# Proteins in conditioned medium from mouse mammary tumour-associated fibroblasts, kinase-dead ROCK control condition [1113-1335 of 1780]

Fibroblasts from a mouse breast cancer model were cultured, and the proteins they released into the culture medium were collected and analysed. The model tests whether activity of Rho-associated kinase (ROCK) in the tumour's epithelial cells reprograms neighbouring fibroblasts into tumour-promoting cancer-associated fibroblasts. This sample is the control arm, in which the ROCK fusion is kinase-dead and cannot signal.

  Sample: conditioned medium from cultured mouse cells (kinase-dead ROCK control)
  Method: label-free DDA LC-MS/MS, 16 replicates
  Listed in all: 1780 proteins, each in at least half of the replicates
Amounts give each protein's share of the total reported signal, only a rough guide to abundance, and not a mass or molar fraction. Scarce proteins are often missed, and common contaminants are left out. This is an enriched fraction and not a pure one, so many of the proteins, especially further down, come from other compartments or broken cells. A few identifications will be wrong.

1113. Hexokinase-1 (Hk1) [P17710] | 40 ppm, usual location: mitochondrion and cytoplasm
1114. Lipolysis-stimulated lipoprotein receptor (Lsr) [Q99KG5] | 40 ppm, usual location: cell membrane and cell junction
1115. Acidic leucine-rich nuclear phosphoprotein 32 family member E (Anp32e) [P97822] | 40 ppm, usual location: cytoplasm and nucleus
1116. Nucleoprotein TPR (Tpr) [F6ZDS4] | 40 ppm, usual location: nucleus and nuclear pore complex
1117. Proteasome activator complex subunit 3 (Psme3) [P61290] | 40 ppm, usual location: nucleus and cytoplasm
1118. Importin subunit alpha-4 (Kpna3) [O35344] | 40 ppm, usual location: cytoplasm and nucleus
1119. Translation initiation factor eIF2B subunit epsilon (Eif2b5) [Q8CHW4] | 40 ppm, usual location: cytoplasm and cytosol
1120. Brain serine protease (Klk6) [O88301] | 40 ppm, seen in 15 of 16
1121. Vascular endothelial growth factor A, long form (Vegfa) [Q00731] | 40 ppm, seen in 15 of 16, usual location: cytoplasm and nucleus
1122. Olfactomedin-like protein 2B (Olfml2b) [Q3V1G4] | 40 ppm, usual location: secreted
1123. Small nuclear ribonucleoprotein Sm D2 (Snrpd2) [P62317] | 40 ppm, usual location: cytoplasm and cytosol
1124. Aconitate hydratase, mitochondrial (Aco2) [Q99KI0] | 40 ppm, usual location: mitochondrion
1125. Tumor necrosis factor receptor superfamily member 11B (Tnfrsf11b) [O08712] | 40 ppm, usual location: secreted
1126. Small glutamine-rich tetratricopeptide repeat-containing protein alpha (Sgta) [Q8BJU0] | 40 ppm, usual location: cytoplasm and nucleus
1127. Methionine-R-sulfoxide reductase B3, mitochondrial (Msrb3) [Q8BU85] | 40 ppm, seen in 15 of 16, usual location: endoplasmic reticulum
1128. N-alpha-acetyltransferase 10 (Naa10) [Q9QY36] | 40 ppm, usual location: cytoplasm and nucleus
1129. Transcription elongation factor A protein 1 (Tcea1) [P10711] | 39 ppm, usual location: nucleus
1130. Epididymis-specific alpha-mannosidase (Man2b2) [O54782] | 39 ppm, usual location: secreted
1131. Syntaxin-12 (Stx12) [Q9ER00] | 39 ppm, usual location: endosome membrane and Golgi
1132. Apoptosis inhibitor 5 (Api5) [O35841] | 39 ppm, usual location: nucleus and cytoplasm
1133. Large ribosomal subunit protein eL39 (Rpl39) [P62892] | 39 ppm, usual location: cytoplasm
1134. Protein MEMO1 (Memo1) [Q91VH6] | 39 ppm
1135. Transcription factor BTF3 homolog 4 (Btf3l4) [Q9CQH7] | 39 ppm, seen in 9 of 16
1136. UBX domain-containing protein 1 (Ubxn1) [Q922Y1] | 38 ppm, usual location: cytoplasm
1137. Calnexin (Canx) [P35564] | 38 ppm, usual location: endoplasmic reticulum and mitochondrion
1138. Cathepsin S (Ctss) [O70370] | 38 ppm, usual location: lysosome and secreted
1139. Serine/arginine repetitive matrix protein 2 (Srrm2) [Q8BTI8] | 38 ppm, usual location: nucleus
1140. Tensin-1 (Tns1) [E9Q0S6] | 38 ppm, usual location: cell surface and cell junction
1141. U6 snRNA-associated Sm-like protein LSm2 (Lsm2) [O35900] | 38 ppm, usual location: nucleus
1142. U1 small nuclear ribonucleoprotein A (Snrpa) [Q62189] | 38 ppm, usual location: nucleus
1143. Ribosome maturation protein SBDS (Sbds) [P70122] | 38 ppm, usual location: cytoplasm and nucleus
1144. NEDD8-conjugating enzyme Ubc12 (Ube2m) [P61082] | 38 ppm
1145. Putative phospholipase B-like 2 (Plbd2) [Q3TCN2] | 38 ppm, usual location: lysosome
1146. 4632419I22Rik protein (Brip1os) [Q6NXM5] | 37 ppm
1147. A disintegrin and metalloproteinase with thrombospondin motifs 1 (Adamts1) [P97857] | 37 ppm, seen in 15 of 16, usual location: secreted and extracellular space
1148. SPARC-related modular calcium-binding protein 1 (Smoc1) [Q8BLY1] | 37 ppm, usual location: secreted and extracellular space
1149. Disintegrin and metalloproteinase domain-containing protein 12 (Adam12) [Q61824] | 37 ppm, seen in 15 of 16, usual location: membrane
1150. Bifunctional 3'-phosphoadenosine 5'-phosphosulfate synthase 1 (Papss1) [Q60967] | 37 ppm
1151. CCN family member 4 (Ccn4) [O54775] | 37 ppm, seen in 14 of 16, usual location: secreted
1152. Transportin-1 (Tnpo1) [Q8BFY9] | 37 ppm, seen in 14 of 16, usual location: cytoplasm and nucleus
1153. ADP/ATP translocase 2 (Slc25a5/Slc25a4) [P51881] | 37 ppm, usual location: mitochondrion and membrane
1154. Glutamine--fructose-6-phosphate aminotransferase [isomerizing] 1 (Gfpt1) [P47856] | 37 ppm
1155. High mobility group protein B3 (Hmgb3) [O54879] | 37 ppm, seen in 15 of 16, usual location: nucleus and chromosome
1156. Far upstream element-binding protein 2 (Khsrp) [Q3U0V1] | 37 ppm, usual location: nucleus and cytoplasm
1157. Heterogeneous nuclear ribonucleoprotein Q (Hnrnpr) [Q8VHM5] | 36 ppm, seen in 14 of 16
1158. Matrix remodeling-associated protein 8 (Mxra8) [Q9DBV4] | 36 ppm, usual location: cell membrane and cell junction
1159. NAD(P)H-hydrate epimerase (Naxe) [Q8K4Z3] | 36 ppm, usual location: mitochondrion and secreted
1160. DNA topoisomerase 2-beta (Top2b) [Q64511] | 36 ppm, usual location: nucleus and nucleolus
1161. Splicing factor 3A subunit 1 (Sf3a1) [Q8K4Z5] | 36 ppm, usual location: nucleus
1162. Serine/threonine-protein phosphatase 6 catalytic subunit (Ppp6c) [Q9CQR6] | 36 ppm, usual location: mitochondrion and cytoplasm
1163. Furin (Furin) [P23188] | 36 ppm, usual location: Golgi and cell membrane
1164. Tight junction protein 1 (Tjp1) [P39447] | 36 ppm, usual location: cell membrane and cell junction
1165. N-alpha-acetyltransferase 25, NatB auxiliary subunit (Naa25) [Q8BWZ3] | 36 ppm, usual location: cytoplasm
1166. Phospholipase A1 member A (Pla1a) [Q8VI78] | 36 ppm, seen in 14 of 16, usual location: secreted
1167. Mitogen-activated protein kinase 3 (Mapk3) [Q63844] | 36 ppm, usual location: cytoplasm and nucleus
1168. Syntaxin-7 (Stx7) [O70439] | 36 ppm, usual location: early endosome membrane
1169. Matrin-3 (Matr3) [Q8K310] | 36 ppm, usual location: nucleus
1170. Guanine nucleotide-binding protein G(q) subunit alpha (Gnaq) [P21279] | 35 ppm, usual location: cell membrane and Golgi
1171. Sorting nexin-1 (Snx1) [Q9WV80] | 35 ppm, usual location: endosome membrane and Golgi
1172. Annexin A11 (Anxa11) [P97384] | 35 ppm, usual location: cytoplasm and melanosome
1173. BRO1 domain-containing protein BROX (Brox) [Q8K2Q7] | 35 ppm, usual location: nucleus
1174. Monocyte differentiation antigen CD14 (Cd14) [P10810] | 35 ppm, usual location: cell membrane and secreted
1175. Alpha-soluble NSF attachment protein (Napa) [Q9DB05] | 35 ppm, usual location: cell membrane
1176. Dynein light chain 2, cytoplasmic (Dynll2) [Q9D0M5] | 35 ppm, usual location: cytoplasm and cytoskeleton
1177. Septin-8 (Septin8) [Q8CHH9] | 35 ppm, usual location: cytoplasm and cytoskeleton
1178. Kunitz-type protease inhibitor 1 (Spint1) [Q9R097] | 35 ppm, usual location: secreted and cytoplasm
1179. Thrombospondin-4 (Thbs4) [Q9Z1T2] | 35 ppm, seen in 15 of 16, usual location: endoplasmic reticulum and sarcoplasmic reticulum
1180. Neuropilin-2 (Nrp2) [O35375] | 35 ppm, usual location: membrane
1181. Putative hydrolase DDAH2 (Ddah2) [Q99LD8] | 35 ppm, usual location: cytoplasm and mitochondrion
1182. ATP-dependent RNA helicase A (Dhx9) [O70133] | 35 ppm, usual location: nucleus and nucleoplasm
1183. Myosin-10 (Myh10) [Q61879] | 34 ppm, seen in 14 of 16, usual location: cell projection and lamellipodium
1184. Integrin beta-4 (Itgb4) [A2A863] | 34 ppm, usual location: cell membrane and cell junction
1185. Granzyme E (Gzme) [P08884] | 34 ppm, usual location: cytolytic granule
1186. Heat shock factor-binding protein 1 (Hsbp1) [Q9CQZ1] | 34 ppm, usual location: nucleus
1187. Interleukin-1 receptor-like 1 (Il1rl1) [P14719] | 34 ppm, usual location: cell membrane and secreted
1188. m7GpppX diphosphatase (Dcps) [Q9DAR7] | 34 ppm, usual location: cytoplasm and nucleus
1189. cAMP-dependent protein kinase type II-alpha regulatory subunit (Prkar2a) [P12367] | 34 ppm, usual location: cytoplasm and cell membrane
1190. EF-hand domain-containing protein D2 (Efhd2) [Q9D8Y0] | 33 ppm, usual location: membrane raft
1191. COP9 signalosome complex subunit 3 (Cops3) [O88543] | 33 ppm, usual location: cytoplasm and nucleus
1192. Haloacid dehalogenase-like hydrolase domain-containing protein 2 (Hdhd2) [Q3UGR5] | 33 ppm, seen in 14 of 16
1193. COP9 signalosome complex subunit 6 (Cops6) [O88545] | 33 ppm, usual location: cytoplasm and nucleus
1194. Serine hydrolase RBBP9 (Rbbp9) [O88851] | 33 ppm
1195. Protein transport protein Sec23B (Sec23b) [Q9D662] | 33 ppm, usual location: cytoplasmic vesicle and copii-coated vesicle membrane
1196. Glutamate--cysteine ligase catalytic subunit (Gclc) [P97494] | 33 ppm
1197. Ubiquitin carboxyl-terminal hydrolase isozyme L1 (Uchl1) [Q9R0P9] | 33 ppm, seen in 12 of 16, usual location: cytoplasm and endoplasmic reticulum
1198. Erythroferrone (Erfe) [Q6PGN1] | 33 ppm, usual location: secreted
1199. Carboxypeptidase Q (Cpq) [Q9WVJ3] | 33 ppm, usual location: endoplasmic reticulum and Golgi
1200. Ferric-chelate reductase 1 (FRRS1) [Q8K385] | 33 ppm, usual location: membrane
1201. Fatty acid-binding protein, adipocyte (Fabp4) [P04117] | 33 ppm, seen in 15 of 16, usual location: cytoplasm and nucleus
1202. Integrin beta-3 (Itgb3) [O54890] | 33 ppm, usual location: cell membrane and cell projection
1203. Growth/differentiation factor 15 (Gdf15) [Q9Z0J7] | 33 ppm, usual location: secreted
1204. Acyl-coenzyme A thioesterase 1 (Acot1/Acot2) [O55137] | 33 ppm, seen in 15 of 16, usual location: cytoplasm and cytosol
1205. ADP-sugar pyrophosphatase (Nudt5) [Q9JKX6] | 32 ppm, usual location: nucleus
1206. UDP-glucose:glycoprotein glucosyltransferase 1 (Uggt1) [Q6P5E4] | 32 ppm, usual location: endoplasmic reticulum
1207. Four and a half LIM domains protein 2 (Fhl2) [O70433] | 32 ppm, seen in 15 of 16, usual location: cytoplasm and nucleus
1208. Apoptosis regulator BAX (Bax) [Q07813] | 32 ppm, usual location: mitochondrion and cytoplasm
1209. Multifunctional protein CAD (Cad) [B2RQC6] | 32 ppm, usual location: cytoplasm and nucleus
1210. c-Myc-binding protein (Mycbp) [Q9EQS3] | 32 ppm, seen in 14 of 16, usual location: cytoplasm and nucleus
1211. Cysteine and histidine-rich domain-containing protein 1 (Chordc1) [Q9D1P4] | 32 ppm
1212. Protein phosphatase 1 regulatory subunit 14B (Ppp1r14b) [Q62084] | 32 ppm, seen in 15 of 16, usual location: cytoplasm
1213. Glutamate-rich WD repeat-containing protein 1 (Grwd1) [Q810D6] | 32 ppm, seen in 15 of 16, usual location: nucleus and nucleolus
1214. Calpain small subunit 1 (Capns1) [O88456] | 32 ppm, usual location: cytoplasm and cell membrane
1215. Dihydrofolate reductase (Dhfr) [P00375] | 31 ppm, usual location: mitochondrion and cytoplasm
1216. Alpha-galactosidase A (Gla) [P51569] | 31 ppm, usual location: lysosome
1217. Actin-binding protein WASF2 (Wasf2) [Q8BH43] | 31 ppm, usual location: cytoplasm and cytoskeleton
1218. Mitochondrial import inner membrane translocase subunit Tim13 (Timm13) [P62075] | 31 ppm, usual location: mitochondrion
1219. DNA topoisomerase 1 (Top1) [Q04750] | 31 ppm, seen in 15 of 16, usual location: nucleus and nucleolus
1220. COP9 signalosome complex subunit 5 (Cops5) [O35864] | 31 ppm, usual location: cytoplasm and cytosol
1221. Guanine nucleotide-binding protein G(I)/G(S)/G(O) subunit gamma-12 (Gng12) [Q9DAS9] | 31 ppm, usual location: cell membrane
1222. Synaptosomal-associated protein 23 (Snap23) [O09044] | 31 ppm, usual location: cell membrane and synapse
1223. Omega-amidase NIT2 (Nit2) [Q9JHW2] | 31 ppm, usual location: cytoplasm
1224. Plasma membrane calcium-transporting ATPase 1 (Atp2b1) [G5E829] | 31 ppm, usual location: cell membrane and basolateral cell membrane
1225. Small nuclear ribonucleoprotein F (Snrpf) [P62307] | 31 ppm, seen in 13 of 16, usual location: cytoplasm and cytosol
1226. Dynein light chain 1, cytoplasmic (Dynll1) [P63168] | 31 ppm, usual location: cytoplasm and cytoskeleton
1227. Protein arginine N-methyltransferase 5 (Prmt5) [Q8CIG8] | 31 ppm, usual location: cytoplasm and nucleus
1228. U1 small nuclear ribonucleoprotein 70 kDa (Snrnp70) [Q62376] | 31 ppm, usual location: nucleus and nucleoplasm
1229. Putative RNA-binding protein Luc7-like 2 (Luc7l2) [Q7TNC4] | 30 ppm, usual location: nucleus and nucleoplasm
1230. Delta-aminolevulinic acid dehydratase (Alad) [P10518] | 30 ppm, usual location: cytoplasm and cytosol
1231. Splicing factor 3B subunit 1 (Sf3b1) [Q99NB9] | 30 ppm, usual location: nucleus
1232. Aminopeptidase B (Rnpep) [Q8VCT3] | 30 ppm, usual location: secreted
1233. FACT complex subunit SSRP1 (Ssrp1) [Q08943] | 30 ppm, usual location: nucleus and chromosome
1234. Annexin A8 (Anxa8) [O35640] | 30 ppm
1235. eIF5-mimic protein 1 (Bzw2) [Q91VK1] | 30 ppm, usual location: cytoplasm
1236. Ubiquitin carboxyl-terminal hydrolase isozyme L5 (Uchl5) [Q9WUP7] | 30 ppm, usual location: cytoplasm and nucleus
1237. Bifunctional UDP-N-acetylglucosamine 2-epimerase/N-acetylmannosamine kinase (Gne) [Q91WG8] | 30 ppm, seen in 14 of 16, usual location: cytoplasm and cytosol
1238. Crk-like protein (Crkl) [P47941] | 30 ppm
1239. Lysosomal Pro-X carboxypeptidase (Prcp) [Q7TMR0] | 30 ppm, seen in 15 of 16, usual location: lysosome
1240. Splicing factor 3A subunit 3 (Sf3a3) [Q9D554] | 30 ppm, seen in 14 of 16, usual location: nucleus
1241. Nucleolar protein 56 (Nop56) [Q9D6Z1] | 30 ppm, usual location: nucleus and nucleolus
1242. Signal recognition particle 14 kDa protein (Srp14) [P16254] | 30 ppm, seen in 14 of 16, usual location: cytoplasm
1243. AP-2 complex subunit sigma (Ap2s1) [P62743] | 29 ppm, usual location: cell membrane and membrane
1244. Regulator of nonsense transcripts 1 (Upf1) [Q9EPU0] | 29 ppm, usual location: cytoplasm and p-body
1245. Selenide, water dikinase 1 (Sephs1) [Q8BH69] | 29 ppm, usual location: cell membrane and nucleus
1246. Serine/threonine-protein phosphatase PP1-gamma catalytic subunit (Ppp1cc) [P63087] | 29 ppm, seen in 13 of 16, usual location: cytoplasm and nucleus
1247. Protein phosphatase 3 catalytic subunit alpha (Ppp3ca/Ppp3cb) [P63328] | 29 ppm, usual location: cytoplasm and cell membrane
1248. Serine/arginine-rich splicing factor 6 (Srsf6) [Q3TWW8] | 29 ppm, seen in 14 of 16, usual location: nucleus
1249. Ephrin-A1 (Efna1) [P52793] | 29 ppm, seen in 13 of 16, usual location: cell membrane and secreted
1250. Mitochondrial import inner membrane translocase subunit Tim8 A (Timm8a1/Timm8a2) [Q9WVA2] | 29 ppm, usual location: mitochondrion
1251. Protein phosphatase 1G (Ppm1g) [Q61074] | 29 ppm, usual location: nucleus and membrane
1252. Toll-interacting protein (Tollip) [Q9QZ06] | 29 ppm, seen in 15 of 16, usual location: cytoplasm and endosome
1253. AP-1 complex subunit beta-1 (Ap1b1) [O35643] | 29 ppm, usual location: cytoplasmic vesicle and clathrin-coated vesicle membrane
1254. Glycerol-3-phosphate phosphatase (Pgp) [Q8CHP8] | 29 ppm
1255. GTPase HRas (Hras) [Q61411] | 28 ppm, seen in 15 of 16, usual location: cell membrane and Golgi
1256. Striatin-3 (Strn3) [Q9ERG2] | 28 ppm, seen in 15 of 16, usual location: cytoplasm and membrane
1257. Serine/arginine-rich splicing factor 2 (Srsf2) [Q62093] | 28 ppm, seen in 8 of 16, usual location: nucleus and nucleoplasm
1258. Ubiquilin-2 (Ubqln2) [Q9QZM0] | 28 ppm, usual location: cytoplasm and nucleus
1259. DNA repair nuclease/redox regulator APEX1 (Apex1) [P28352] | 28 ppm, seen in 15 of 16, usual location: nucleus and nucleolus
1260. OX-2 membrane glycoprotein (Cd200) [O54901] | 28 ppm, usual location: cell membrane
1261. Collagen alpha-2(VI) chain (Col6a2) [Q02788] | 28 ppm, usual location: secreted and extracellular space
1262. Polyadenylate-binding protein (Pabpc4) [Q91YZ8] | 28 ppm
1263. Gamma-aminobutyric acid receptor-associated protein (Gabarap/Gabarapl1) [Q9DCD6] | 28 ppm, usual location: cytoplasmic vesicle and autophagosome membrane
1264. Proto-oncogene tyrosine-protein kinase Src (Src) [P05480] | 28 ppm, usual location: cell membrane and mitochondrion
1265. Pre-mRNA-processing-splicing factor 8 (Prpf8) [Q99PV0] | 28 ppm, usual location: nucleus
1266. 1-phosphatidylinositol 4,5-bisphosphate phosphodiesterase beta-3 (Plcb3) [P51432] | 28 ppm, usual location: cytoplasm and membrane
1267. Alpha-N-acetylglucosaminidase (Naglu) [O88325] | 28 ppm
1268. Formylglycine-generating enzyme (Sumf1) [Q8R0F3] | 28 ppm, usual location: endoplasmic reticulum
1269. Magnesium-dependent phosphatase 1 (Mdp1) [Q9D967] | 28 ppm, seen in 13 of 16
1270. Protein phosphatase methylesterase 1 (Ppme1) [Q8BVQ5] | 28 ppm
1271. Transforming growth factor beta-2 proprotein (Tgfb2) [P27090] | 28 ppm, usual location: secreted and extracellular space
1272. Ras-related protein R-Ras2 (Rras2) [P62071] | 27 ppm, usual location: cell membrane and Golgi
1273. Protein mago nashi homolog (Magoh/Magohb) [P61327] | 27 ppm, usual location: nucleus and cytoplasm
1274. Aminopeptidase N (Anpep) [P97449] | 27 ppm, seen in 14 of 16, usual location: cell membrane
1275. CCA tRNA nucleotidyltransferase 1, mitochondrial (Trnt1) [Q8K1J6] | 27 ppm, usual location: mitochondrion and cytoplasm
1276. Tissue factor (F3) [P20352] | 27 ppm, usual location: membrane
1277. ATP-dependent RNA helicase DDX19A (Ddx19a) [Q61655] | 27 ppm, usual location: cytoplasm and nucleus
1278. Interferon-induced 35 kDa protein homolog (Ifi35) [Q9D8C4] | 27 ppm, seen in 13 of 16, usual location: cytoplasm and nucleus
1279. MAP7 domain-containing protein 1 (Map7d1) [A2AJI0] | 27 ppm, seen in 14 of 16, usual location: cytoplasm and cytoskeleton
1280. Non-selective voltage-gated ion channel VDAC1 (Vdac1) [Q60932] | 27 ppm, usual location: mitochondrion and cell membrane
1281. Kelch domain-containing protein 4 (Klhdc4) [Q921I2] | 27 ppm
1282. Paxillin (Pxn) [Q8VI36] | 27 ppm, usual location: cytoplasm and cytoskeleton
1283. Lysosomal alpha-glucosidase (Gaa) [P70699] | 27 ppm, usual location: lysosome
1284. Receptor-type tyrosine-protein phosphatase gamma (Ptprg) [Q05909] | 27 ppm, usual location: membrane
1285. Glutathione S-transferase Mu 1 (Gstm1) [P10649] | 27 ppm, seen in 15 of 16, usual location: cytoplasm
1286. Dual specificity protein phosphatase 3 (Dusp3) [Q9D7X3] | 27 ppm, usual location: nucleus and cytoplasm
1287. Ubiquitin recognition factor in ER-associated degradation protein 1 (Ufd1) [P70362] | 27 ppm, usual location: nucleus and cytoplasm
1288. Dihydrolipoyl dehydrogenase, mitochondrial (Dld) [O08749] | 27 ppm, usual location: mitochondrion and nucleus
1289. ADP-ribose pyrophosphatase, mitochondrial (Nudt9) [Q8BVU5] | 27 ppm, seen in 15 of 16, usual location: mitochondrion
1290. Ubiquitin-associated protein 2 (Ubap2) [Q91VX2] | 26 ppm, usual location: nucleus and chromosome
1291. Cullin-1 (Cul1) [Q9WTX6] | 26 ppm
1292. H/ACA ribonucleoprotein complex subunit DKC1 (Dkc1) [Q9ESX5] | 26 ppm, usual location: nucleus and nucleolus
1293. Scaffold attachment factor B1 (Safb) [D3YXK2] | 26 ppm, seen in 15 of 16, usual location: nucleus
1294. SH3 domain-binding glutamic acid-rich-like protein 2 (Sh3bgrl2) [Q8BG73] | 26 ppm, seen in 15 of 16, usual location: nucleus
1295. Unconventional myosin-Ib (Myo1b) [P46735] | 26 ppm
1296. Mast cell protease 8 (Mcpt8) [P43430] | 26 ppm, usual location: secreted and cytoplasmic granule
1297. Phosphoribosyl pyrophosphate synthase-associated protein 1 (Prpsap1) [Q9D0M1] | 26 ppm
1298. Protein phosphatase inhibitor 2 (Ppp1r2) [Q9DCL8] | 26 ppm, seen in 13 of 16
1299. Fibroblast growth factor receptor 1 (Fgfr1) [P16092] | 26 ppm, seen in 15 of 16, usual location: cell membrane and nucleus
1300. Synaptobrevin homolog YKT6 (Ykt6) [Q9CQW1] | 26 ppm, usual location: cytoplasm and cytosol
1301. Adenine phosphoribosyltransferase (Aprt) [P08030] | 26 ppm, seen in 15 of 16, usual location: cytoplasm
1302. Myosin phosphatase Rho-interacting protein (Mprip) [P97434] | 26 ppm, usual location: cytoplasm and cytoskeleton
1303. Alpha-mannosidase 2 (Man2a1) [P27046] | 26 ppm, usual location: Golgi
1304. AP-3 complex subunit delta-1 (Ap3d1) [O54774] | 26 ppm, usual location: cytoplasm and Golgi
1305. Methionine aminopeptidase 1 (Metap1) [Q8BP48] | 26 ppm, usual location: cytoplasm
1306. Ester hydrolase C11orf54 homolog (Q91V76) | 26 ppm, usual location: nucleus and cytoplasm
1307. Ras-related protein Ral-B (Ralb) [Q9JIW9] | 26 ppm, seen in 15 of 16, usual location: cell membrane and midbody
1308. UDP-glucuronic acid decarboxylase 1 (Uxs1) [Q91XL3] | 25 ppm, seen in 10 of 16, usual location: Golgi
1309. Heparan-sulfate 6-O-sulfotransferase 1 (Hs6st1) [Q9QYK5] | 25 ppm, seen in 15 of 16, usual location: membrane
1310. Glutamate--cysteine ligase regulatory subunit (Gclm) [O09172] | 25 ppm
1311. E3 ubiquitin-protein ligase ARIH1 (Arih1) [Q9Z1K5] | 25 ppm, usual location: cytoplasm and nucleus
1312. Sec1 family domain-containing protein 1 (Scfd1) [Q8BRF7] | 25 ppm, usual location: cytoplasm and endoplasmic reticulum
1313. PALM2-AKAP2 fusion protein (Pakap) [O54931] | 25 ppm, seen in 12 of 16, usual location: apical cell membrane
1314. Density-regulated protein (Denr) [Q9CQJ6] | 25 ppm, seen in 15 of 16, usual location: cytoplasm
1315. Sorting nexin-6 (Snx6) [Q6P8X1] | 25 ppm, usual location: early endosome membrane and cytoplasmic vesicle
1316. Histone H2A.V (H2az2/H2az1) [Q3THW5] | 25 ppm, seen in 12 of 16, usual location: nucleus and chromosome
1317. Glyoxylate reductase/hydroxypyruvate reductase (Grhpr) [Q91Z53] | 25 ppm, seen in 13 of 16
1318. Vacuolar protein sorting-associated protein 4B (Vps4b) [P46467] | 25 ppm, usual location: late endosome membrane
1319. Ras GTPase-activating-like protein IQGAP2 (Iqgap2) [Q3UQ44] | 25 ppm, seen in 13 of 16
1320. Nuclear mitotic apparatus protein 1 (Numa1) [E9Q7G0] | 25 ppm, usual location: nucleus and nucleoplasm
1321. Protein farnesyltransferase/geranylgeranyltransferase type-1 subunit alpha (Fnta) [Q61239] | 25 ppm
1322. Dynamin-1-like protein (Dnm1l) [Q8K1M6] | 25 ppm, usual location: cytoplasm and cytosol
1323. Dynactin subunit 3 (Dctn3) [Q9Z0Y1] | 25 ppm, seen in 15 of 16, usual location: cytoplasm and cytoskeleton
1324. Sushi, von Willebrand factor type A, EGF and pentraxin domain-containing protein 1 (Svep1) [A2AVA0] | 25 ppm, seen in 15 of 16, usual location: secreted and nucleus
1325. Non-selective voltage-gated ion channel VDAC2 (Vdac2) [Q60930] | 25 ppm, seen in 15 of 16, usual location: mitochondrion and membrane
1326. Carbohydrate sulfotransferase 14 (Chst14) [Q80V53] | 25 ppm, seen in 13 of 16, usual location: Golgi
1327. SPARC-like protein 1 (Sparcl1) [P70663] | 25 ppm, usual location: secreted and extracellular space
1328. Sequestosome-1 (Sqstm1) [Q64337] | 25 ppm, usual location: cytoplasmic vesicle and autophagosome
1329. Peptidyl-prolyl cis-trans isomerase-like 1 (Ppil1) [Q9D0W5] | 25 ppm, seen in 14 of 16, usual location: nucleus
1330. Serine/arginine-rich splicing factor 10 (Srsf10) [Q9R0U0] | 25 ppm, seen in 14 of 16, usual location: nucleus
1331. Carbonic anhydrase 13 (Ca13) [Q9D6N1] | 24 ppm
1332. COP9 signalosome complex subunit 1 (Gps1) [Q99LD4] | 24 ppm, seen in 15 of 16, usual location: cytoplasm and nucleus
1333. Isochorismatase domain-containing protein 1 (Isoc1) [Q91V64] | 24 ppm, seen in 15 of 16
1334. Serine/threonine-protein phosphatase 4 catalytic subunit (Ppp4c) [P97470] | 24 ppm, seen in 13 of 16, usual location: cytoplasm and nucleus
1335. Neudesin (Nenf) [Q9CQ45] | 24 ppm, seen in 14 of 16, usual location: secreted and extracellular space